Retinol

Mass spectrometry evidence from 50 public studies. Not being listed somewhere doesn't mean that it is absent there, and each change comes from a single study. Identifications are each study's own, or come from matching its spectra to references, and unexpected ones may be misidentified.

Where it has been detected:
* blood plasma (Homo sapiens)  12 studies
* blood plasma (Mus musculus)  4 studies
* blood serum (Mus musculus)  4 studies
* blood serum (Homo sapiens)  3 studies
* feces (Homo sapiens)  3 studies
* blood plasma (Rattus norvegicus)  3 studies
* feces (Mus musculus)  2 studies
* heart (Mus musculus)  2 studies
* right ventricle (Rattus norvegicus)  2 studies
* feces (microbial community with Homo sapiens)  2 studies
* cultured cells (Breviolum minutum)  1 study
* MDCK cells (Canis lupus familiaris)  1 study
* pancreas (Homo sapiens)  1 study
* blood serum (Homo sapiens with Plasmodium falciparum)  1 study
* liver (Homo sapiens)  1 study
* breast milk (Homo sapiens)  1 study
* thyroid (Homo sapiens)  1 study
* fallopian tube epithelial cells (Homo sapiens)  1 study
* ovarian cancer cells (Homo sapiens)  1 study
* left ventricle (Homo sapiens)  1 study
* clear cell renal cell carcinoma (Homo sapiens)  1 study
* kidney (Homo sapiens)  1 study
* hepatic portal vein serum (Macaca fascicularis)  1 study
* small intestinal content (Mus musculus)  1 study
* blood plasma (Mus musculus with Plasmodium chabaudi)  1 study
* kidney (Mus musculus)  1 study
* cultured kidney cells (Mus musculus)  1 study
* cecal contents (Mus musculus)  1 study
* colon mucosa (Mus musculus)  1 study
* gastrocnemius muscle (Mus musculus)  1 study
* gastrocnemius muscle (Rattus norvegicus)  1 study
* liver (Rattus norvegicus)  1 study
* white adipose tissue (Rattus norvegicus)  1 study
* cultured cells (Symbiodinium microadriaticum)  1 study
* tadpole (Xenopus tropicalis)  1 study
* whole tadpole (Xenopus tropicalis)  1 study

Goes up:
* night (ZT17) vs day (ZT5) in db/m mice — EDTA blood plasma of 10-month-old male db/m mice — 1.7-fold (n=3)
* mdx vs wild type, both after scruff stress — blood plasma of adult male C57BL/10 wild-type and mdx mice — 2.5-fold (n=8)
* low-fiber purified diet vs chow, both with anti-PD-1 — serum of female C57BL/6J mice bearing subcutaneous tumors — 2.1-fold (n=8)
* high-cellulose purified diet with 8% inulin vs low-fiber purified diet, both with anti-PD-1 — feces of female C57BL/6J mice bearing subcutaneous tumors — 3.4-fold (n=6)

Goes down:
* recurrent angina vs angina-free at 9 months after PCI — blood plasma of patients with stable angina after percutaneous coronary intervention — 1.7-fold (n=210)
* Plasmodium falciparum malaria vs before infection — serum of children — 1.6-fold (n=99)
* SC144 vs vehicle, both in monocrotaline rats — right ventricular free wall of adult male rats — 2.2-fold (n=10)
* malnourished diet vs control isocaloric diet — small intestinal fecal contents from female C57BL/6 mice — 2.1-fold (n=4)